PA14_66480 (Putative ATPase nvolved in chromosome partitioning) in Pseudomonas aeruginosa

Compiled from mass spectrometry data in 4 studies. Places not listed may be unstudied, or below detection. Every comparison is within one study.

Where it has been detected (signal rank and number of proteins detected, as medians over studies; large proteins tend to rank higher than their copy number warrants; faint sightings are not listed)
  cultured cells: #1200 of 2700 (4 studies, 890 to 1700)

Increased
  10 µM calprotectin vs untreated [Pseudomonas aeruginosa PA14 cells grown in metal-replete chemically defined medium]: 1.5x (n=5)

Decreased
  nutrient-replete growth vs 48 h nitrogen starvation [Pseudomonas aeruginosa UCBPP-PA14 cells in MOPS minimal medium]: 4.7x (n=4)